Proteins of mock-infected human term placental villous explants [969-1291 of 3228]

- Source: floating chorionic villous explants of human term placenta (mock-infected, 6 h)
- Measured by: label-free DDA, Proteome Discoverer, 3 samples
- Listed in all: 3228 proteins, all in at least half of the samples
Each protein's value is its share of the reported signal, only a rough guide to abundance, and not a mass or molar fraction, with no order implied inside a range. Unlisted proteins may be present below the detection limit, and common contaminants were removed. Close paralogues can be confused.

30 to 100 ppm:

| Gene | Protein |
| --- | --- |
| ACO1 | Cytoplasmic aconitate hydratase |
| ACOT7 | Cytosolic acyl coenzyme A thioester hydrolase |
| ACOX1 | Peroxisomal acyl-coenzyme A oxidase 1 |
| ACSL4 | Long-chain-fatty-acid--CoA ligase 4 |
| ADAR | Double-stranded RNA-specific adenosine deaminase |
| AGPAT5 | 1-acyl-sn-glycerol-3-phosphate acyltransferase epsilon |
| AGRN | Agrin |
| AK1 | Adenylate kinase isoenzyme 1 |
| AKR1A1 | Aldo-keto reductase family 1 member A1 |
| ALDH18A1 | Delta-1-pyrroline-5-carboxylate synthase |
| ALG2 | Alpha-1,3/1,6-mannosyltransferase ALG2 |
| AOC1 | Diamine oxidase [copper-containing] |
| AP3D1 | AP-3 complex subunit delta-1 |
| APEX1 | DNA repair nuclease/redox regulator APEX1 |
| APOA2 | Apolipoprotein A-II |
| APOA4 | Apolipoprotein A-IV |
| ARF6 | ADP-ribosylation factor 6 |
| ARHGDIB | Rho GDP-dissociation inhibitor 2 |
| ATAD3A | ATPase family AAA domain-containing protein 3A |
| ATP13A1 | Endoplasmic reticulum transmembrane helix translocase |
| ATP2B1 | Plasma membrane calcium-transporting ATPase 1 |
| ATP5MF | ATP synthase F(0) complex subunit f, mitochondrial |
| ATP5MG | ATP synthase F(0) complex subunit g, mitochondrial |
| ATP6V0A1 | V-type proton ATPase 116 kDa subunit a 1 |
| ATP6V1B2 | V-type proton ATPase subunit B, brain isoform |
| ATP6V1E1 | V-type proton ATPase subunit E 1 |
| BAG3 | BAG family molecular chaperone regulator 3 |
| BCKDHA | 2-oxoisovalerate dehydrogenase subunit alpha, mitochondrial |
| BCLAF1 | Bcl-2-associated transcription factor 1 |
| BZW2 | eIF5-mimic protein 1 |
| C4B | Complement C4-B |
| CBX3 | Chromobox protein homolog 3 |
| CD36 | Platelet glycoprotein 4 |
| CD81 | CD81 antigen |
| CDC37 | Hsp90 co-chaperone Cdc37 |
| CDH1 | Cadherin-1 |
| CDH5 | Cadherin-5 |
| CHMP4B | Charged multivesicular body protein 4b |
| CISD1 | CDGSH iron-sulfur domain-containing protein 1 |
| CLIP1 | CAP-Gly domain-containing linker protein 1 |
| CNN1 | Calponin-1 |
| CNN2 | Calponin-2 |
| CNPY2 | Protein canopy homolog 2 |
| COL5A1 | Collagen alpha-1(V) chain |
| COLGALT1 | Procollagen galactosyltransferase 1 |
| COPE | Coatomer subunit epsilon |
| COX7A2 | Cytochrome c oxidase subunit 7A2, mitochondrial |
| CPNE3 | Copine-3 |
| CTSB | Cathepsin B |
| CYB5A | Cytochrome b5 |
| DARS1 | Aspartate--tRNA ligase, cytoplasmic |
| DAZAP1 | DAZ-associated protein 1 |
| DDAH2 | Putative hydrolase DDAH2 |
| DDX46 | Probable ATP-dependent RNA helicase DDX46 |
| DHRS2 | Dehydrogenase/reductase SDR family member 2, mitochondrial |
| DKC1 | H/ACA ribonucleoprotein complex subunit DKC1 |
| DLG1 | Disks large homolog 1 |
| DNAJA2 | DnaJ homolog subfamily A member 2 |
| DNAJB1 | DnaJ homolog subfamily B member 1 |
| DNAJC3 | DnaJ homolog subfamily C member 3 |
| DPM1 | Dolichol-phosphate mannosyltransferase subunit 1 |
| DPYSL3 | Dihydropyrimidinase-related protein 3 |
| DYNC1LI2 | Cytoplasmic dynein 1 light intermediate chain 2 |
| ECM1 | Extracellular matrix protein 1 |
| EFR3A | Protein EFR3 homolog A |
| EGFLAM | Pikachurin |
| EIF2S1 | Eukaryotic translation initiation factor 2 subunit 1 |
| EIF3F | Eukaryotic translation initiation factor 3 subunit F |
| EIF3G | Eukaryotic translation initiation factor 3 subunit G |
| EIF3H | Eukaryotic translation initiation factor 3 subunit H |
| EIF4B | Eukaryotic translation initiation factor 4B |
| EIF4E | Eukaryotic translation initiation factor 4E |
| EIF4G2 | Eukaryotic translation initiation factor 4 gamma 2 |
| EMC8 | ER membrane protein complex subunit 8 |
| EMD | Emerin |
| EMILIN2 | EMILIN-2 |
| EML4 | Echinoderm microtubule-associated protein-like 4 |
| ERAP1 | Endoplasmic reticulum aminopeptidase 1 |
| ERLIN1 | Erlin-1 |
| ERO1A | ERO1-like protein alpha |
| ESAM | Endothelial cell-selective adhesion molecule |
| ESYT2 | Extended synaptotagmin-2 |
| ETHE1 | Persulfide dioxygenase ETHE1, mitochondrial |
| EWSR1 | RNA-binding protein EWS |
| F11R | Junctional adhesion molecule A |
| FARSA | Phenylalanine--tRNA ligase alpha subunit |
| FHL2 | Four and a half LIM domains protein 2 |
| FKBP1A | Peptidyl-prolyl cis-trans isomerase FKBP1A |
| FKBP4 | Peptidyl-prolyl cis-trans isomerase FKBP4 |
| FLII | Protein flightless-1 homolog |
| FLT1 | Vascular endothelial growth factor receptor 1 |
| FOLR2 | Folate receptor beta |
| FUS | RNA-binding protein FUS |
| G3BP1 | Ras GTPase-activating protein-binding protein 1 |
| G6PD | Glucose-6-phosphate 1-dehydrogenase |
| GARS1 | Glycine--tRNA ligase |
| GATM | Glycine amidinotransferase, mitochondrial |
| GCN1 | Stalled ribosome sensor GCN1 |
| GDI1 | Rab GDP dissociation inhibitor alpha |
| GNA13 | Guanine nucleotide-binding protein subunit alpha-13 |
| GNAI1 | Guanine nucleotide-binding protein G(i) subunit alpha-1 |
| GNG5 | Guanine nucleotide-binding protein G(I)/G(S)/G(O) subunit gamma-5 |
| GOLGA4 | Golgin subfamily A member 4 |
| GOLGB1 | Golgin subfamily B member 1 |
| H3C15 | Histone H3.2 |
| HACD3 | Very-long-chain (3R)-3-hydroxyacyl-CoA dehydratase 3 |
| HAPLN1 | Hyaluronan and proteoglycan link protein 1 |
| HARS1 | Histidine--tRNA ligase, cytoplasmic |
| HDGF | Hepatoma-derived growth factor |
| HEXB | Beta-hexosaminidase subunit beta |
| HIBCH | 3-hydroxyisobutyryl-CoA hydrolase, mitochondrial |
| HLA-A | HLA class I histocompatibility antigen, A alpha chain |
| HMGN1 | Non-histone chromosomal protein HMG-14 |
| HMGN4 | High mobility group nucleosome-binding domain-containing protein 4 |
| HSDL2 | Hydroxysteroid dehydrogenase-like protein 2 |
| HSPB8 | Heat shock protein beta-8 |
| HUWE1 | E3 ubiquitin-protein ligase HUWE1 |
| ICAM1 | Intercellular adhesion molecule 1 |
| IDH3B | Isocitrate dehydrogenase [NAD] subunit beta, mitochondrial |
| IDH3G | Isocitrate dehydrogenase [NAD] subunit gamma, mitochondrial |
| IGHG3 | Immunoglobulin heavy constant gamma 3 |
| IGLC2 | Immunoglobulin lambda constant 2 |
| ITGA3 | Integrin alpha-3 |
| ITGB3 | Integrin beta-3 |
| ITGB5 | Integrin beta-5 |
| IVD | Isovaleryl-CoA dehydrogenase, mitochondrial |
| KANK3 | KN motif and ankyrin repeat domain-containing protein 3 |
| KDM5A | Lysine-specific demethylase 5A |
| KPNA6 | Importin subunit alpha-7 |
| LAMP1 | Lysosome-associated membrane glycoprotein 1 |
| LBR | Delta(14)-sterol reductase LBR |
| LIMA1 | LIM domain and actin-binding protein 1 |
| LRRC1 | Leucine-rich repeat-containing protein 1 |
| LTBP1 | Latent-transforming growth factor beta-binding protein 1 |
| LUC7L3 | Luc7-like protein 3 |
| LYPLA1 | Acyl-protein thioesterase 1 |
| MAGT1 | Dolichyl-diphosphooligosaccharide--protein glycosyltransferase subunit MAGT1 |
| MAN1A2 | Mannosyl-oligosaccharide 1,2-alpha-mannosidase IB |
| MAP1A | Microtubule-associated protein 1A |
| MAT2A | S-adenosylmethionine synthase isoform type-2 |
| MBNL2 | Muscleblind-like protein 2 |
| MEST | Mesoderm-specific transcript homolog protein |
| MLEC | Malectin |
| MPP7 | MAGUK p55 subfamily member 7 |
| MPRIP | Myosin phosphatase Rho-interacting protein |
| MRC1 | Macrophage mannose receptor 1 |
| MT-ATP6 | ATP synthase F(0) complex subunit a |
| MT-ATP8 | ATP synthase F(0) complex subunit 8 |
| MTCH2 | Mitochondrial carrier homolog 2 |
| MYO1D | Unconventional myosin-Id |
| NAP1L1 | Nucleosome assembly protein 1-like 1 |
| NARS1 | Asparagine--tRNA ligase, cytoplasmic |
| NCLN | BOS complex subunit NCLN |
| NDRG1 | Protein NDRG1 |
| NDUFA10 | NADH dehydrogenase [ubiquinone] 1 alpha subcomplex subunit 10, mitochondrial |
| NDUFA5 | NADH dehydrogenase [ubiquinone] 1 alpha subcomplex subunit 5 |
| NDUFA7 | NADH dehydrogenase [ubiquinone] 1 alpha subcomplex subunit 7 |
| NDUFB10 | NADH dehydrogenase [ubiquinone] 1 beta subcomplex subunit 10 |
| NDUFB8 | NADH dehydrogenase [ubiquinone] 1 beta subcomplex subunit 8, mitochondrial |
| NDUFB9 | NADH dehydrogenase [ubiquinone] 1 beta subcomplex subunit 9 |
| NDUFS2 | NADH dehydrogenase [ubiquinone] iron-sulfur protein 2, mitochondrial |
| NDUFS6 | NADH dehydrogenase [ubiquinone] iron-sulfur protein 6, mitochondrial |
| NES | Nestin |
| NIPSNAP3A | Protein NipSnap homolog 3A |
| NOP56 | Nucleolar protein 56 |
| NOP58 | Nucleolar protein 58 |
| NPEPPS | Puromycin-sensitive aminopeptidase |
| NUP153 | Nuclear pore complex protein Nup153 |
| OGT | UDP-N-acetylglucosamine--peptide N-acetylglucosaminyltransferase 110 kDa subunit |
| OLA1 | Obg-like ATPase 1 |
| OSTF1 | Osteoclast-stimulating factor 1 |
| OTUB1 | Ubiquitin thioesterase OTUB1 |
| PABPC4 | Polyadenylate-binding protein 4 |
| PACSIN3 | Protein kinase C and casein kinase substrate in neurons protein 3 |
| PAPSS2 | Bifunctional 3'-phosphoadenosine 5'-phosphosulfate synthase 2 |
| PBXIP1 | Pre-B-cell leukemia transcription factor-interacting protein 1 |
| PCMT1 | Protein-L-isoaspartate(D-aspartate) O-methyltransferase |
| PDCD4 | Programmed cell death protein 4 |
| PDCD5 | Programmed cell death protein 5 |
| PDCD6 | Programmed cell death protein 6 |
| PDIA5 | Protein disulfide-isomerase A5 |
| PGLS | 6-phosphogluconolactonase |
| PHLDB2 | Pleckstrin homology-like domain family B member 2 |
| PLEKHA6 | Pleckstrin homology domain-containing family A member 6 |
| PLIN3 | Perilipin-3 |
| PPIF | Peptidyl-prolyl cis-trans isomerase F, mitochondrial |
| PRDX4 | Peroxiredoxin-4 |
| PRKAR2B | cAMP-dependent protein kinase type II-beta regulatory subunit |
| PRXL2A | Peroxiredoxin-like 2A |
| PSMB2 | Proteasome subunit beta type-2 |
| PSMB6 | Proteasome subunit beta type-6 |
| PSMB7 | Proteasome subunit beta type-7 |
| PSMD14 | 26S proteasome non-ATPase regulatory subunit 14 |
| PSMD4 | 26S proteasome non-ATPase regulatory subunit 4 |
| PSMD6 | 26S proteasome non-ATPase regulatory subunit 6 |
| PSME2 | Proteasome activator complex subunit 2 |
| PTGES3 | Prostaglandin E synthase 3 |
| PTPN1 | Tyrosine-protein phosphatase non-receptor type 1 |
| PURB | Transcriptional regulator protein Pur-beta |
| PXN | Paxillin |
| QARS1 | Glutamine--tRNA ligase |
| RAB8A | Ras-related protein Rab-8A |
| RAD23B | UV excision repair protein RAD23 homolog B |
| RAD50 | DNA repair protein RAD50 |
| RAE1 | mRNA export factor RAE1 |
| RALA | Ras-related protein Ral-A |
| RASIP1 | Ras-interacting protein 1 |
| RBBP7 | Histone-binding protein RBBP7 |
| RBM25 | RNA-binding protein 25 |
| RBM3 | RNA-binding protein 3 |
| RBM39 | RNA-binding protein 39 |
| RBMS1 | RNA-binding motif, single-stranded-interacting protein 1 |
| RCC1 | Regulator of chromosome condensation |
| RDX | Radixin |
| RECQL | ATP-dependent DNA helicase Q1 |
| RHOG | Rho-related GTP-binding protein RhoG |
| RMDN3 | Regulator of microtubule dynamics protein 3 |
| RNPS1 | RNA-binding protein with serine-rich domain 1 |
| RPL31 | Large ribosomal subunit protein eL31 |
| RPL35 | Large ribosomal subunit protein uL29 |
| RPL36 | Large ribosomal subunit protein eL36 |
| RPL37A | Large ribosomal subunit protein eL43 |
| RPL38 | Large ribosomal subunit protein eL38 |
| RPS15 | Small ribosomal subunit protein uS19 |
| RPS21 | Small ribosomal subunit protein eS21 |
| RPS28 | Small ribosomal subunit protein eS28 |
| RRAS | Ras-related protein R-Ras |
| RUVBL2 | RuvB-like 2 |
| S100A9 | Protein S100-A9 |
| SAE1 | SUMO-activating enzyme subunit 1 |
| SAP18 | Histone deacetylase complex subunit SAP18 |
| SCAMP3 | Secretory carrier-associated membrane protein 3 |
| SCARB1 | Scavenger receptor class B member 1 |
| SCARB2 | Lysosome membrane protein 2 |
| SCCPDH | Saccharopine dehydrogenase-like oxidoreductase |
| SCIN | Scinderin |
| SCP2 | Sterol carrier protein 2 |
| SEC23B | Protein transport protein Sec23B |
| SEC24C | Protein transport protein Sec24C |
| SEC61B | Protein transport protein Sec61 subunit beta |
| SEC62 | Translocation protein SEC62 |
| SEL1L | Protein sel-1 homolog 1 |
| SEPTIN8 | Septin-8 |
| SERPINB1 | Leukocyte elastase inhibitor |
| SERPINE1 | Plasminogen activator inhibitor 1 |
| SF1 | Splicing factor 1 |
| SF3A1 | Splicing factor 3A subunit 1 |
| SF3A2 | Splicing factor 3A subunit 2 |
| SH3BGRL3 | SH3 domain-binding glutamic acid-rich-like protein 3 |
| SH3GLB2 | Endophilin-B2 |
| SLC25A13 | Electrogenic aspartate/glutamate antiporter SLC25A13, mitochondrial |
| SLC25A24 | Mitochondrial adenyl nucleotide antiporter SLC25A24 |
| SLC39A7 | Zinc transporter SLC39A7 |
| SMARCA5 | SWI/SNF-related matrix-associated actin-dependent regulator of chromatin subfamily A member 5 |
| SMARCE1 | SWI/SNF-related matrix-associated actin-dependent regulator of chromatin subfamily E member 1 |
| SNRPD1 | Small nuclear ribonucleoprotein Sm D1 |
| SNRPD3 | Small nuclear ribonucleoprotein Sm D3 |
| SNRPF | Small nuclear ribonucleoprotein F |
| SNU13 | NHP2-like protein 1 |
| SNX9 | Sorting nexin-9 |
| SOD1 | Superoxide dismutase [Cu-Zn] |
| SORBS3 | Vinexin |
| SPTLC3 | Serine palmitoyltransferase 3 |
| SRP68 | Signal recognition particle subunit SRP68 |
| SRPRA | Signal recognition particle receptor subunit alpha |
| SRSF10 | Serine/arginine-rich splicing factor 10 |
| SRSF11 | Serine/arginine-rich splicing factor 11 |
| SRSF2 | Serine/arginine-rich splicing factor 2 |
| SSBP1 | Single-stranded DNA-binding protein, mitochondrial |
| STMN1 | Stathmin |
| STOML2 | Stomatin-like protein 2, mitochondrial |
| STRAP | Serine-threonine kinase receptor-associated protein |
| STS | Steryl-sulfatase |
| STX7 | Syntaxin-7 |
| STXBP2 | Syntaxin-binding protein 2 |
| SUB1 | Activated RNA polymerase II transcriptional coactivator p15 |
| SUN2 | SUN domain-containing protein 2 |
| SURF4 | Surfeit locus protein 4 |
| SYNCRIP | Heterogeneous nuclear ribonucleoprotein Q |
| SYNPO | Synaptopodin |
| SYNPO2 | Synaptopodin-2 |
| TACSTD2 | Tumor-associated calcium signal transducer 2 |
| TBCA | Tubulin-specific chaperone A |
| TENT5A | Terminal nucleotidyltransferase 5A |
| TES | Testin |
| TFG | Protein TFG |
| TMED2 | Transmembrane emp24 domain-containing protein 2 |
| TMED7 | Transmembrane emp24 domain-containing protein 7 |
| TMEM11 | Transmembrane protein 11, mitochondrial |
| TMEM33 | Transmembrane protein 33 |
| TMT1A | Thiol S-methyltransferase TMT1A |
| TMX1 | Thioredoxin-related transmembrane protein 1 |
| TNXB | Tenascin-X |
| TOM1 | Target of Myb1 membrane trafficking protein |
| TOMM70 | Mitochondrial import receptor subunit TOM70 |
| TOP2B | DNA topoisomerase 2-beta |
| TRIOBP | TRIO and F-actin-binding protein |
| TTC7B | Tetratricopeptide repeat protein 7B |
| TUBB6 | Tubulin beta-6 chain |
| TUSC3 | Dolichyl-diphosphooligosaccharide--protein glycosyltransferase subunit TUSC3 |
| TXN | Thioredoxin |
| TXNL1 | Thioredoxin-like protein 1 |
| TXNRD2 | Thioredoxin reductase 2, mitochondrial |
| UACA | Uveal autoantigen with coiled-coil domains and ankyrin repeats |
| UBE2N | Ubiquitin-conjugating enzyme E2 N |
| UFL1 | E3 UFM1-protein ligase 1 |
| UGDH | UDP-glucose 6-dehydrogenase |
| UPF1 | Regulator of nonsense transcripts 1 |
| UQCRQ | Cytochrome b-c1 complex subunit 8 |
| USP14 | Ubiquitin carboxyl-terminal hydrolase 14 |
| USP5 | Ubiquitin carboxyl-terminal hydrolase 5 |
| USP7 | Ubiquitin carboxyl-terminal hydrolase 7 |
| USP9X | Ubiquitin carboxyl-terminal hydrolase 9X |
| VAMP3 | Vesicle-associated membrane protein 3 |
| VAMP8 | Vesicle-associated membrane protein 8 |
| VARS1 | Valine--tRNA ligase |
| VPS29 | Vacuolar protein sorting-associated protein 29 |
| VSIR | V-type immunoglobulin domain-containing suppressor of T-cell activation |
| VWF | von Willebrand factor |
| WFS1 | Wolframin |
| XPNPEP1 | Xaa-Pro aminopeptidase 1 |
| YARS1 | Tyrosine--tRNA ligase, cytoplasmic |
| ZMPSTE24 | CAAX prenyl protease 1 homolog |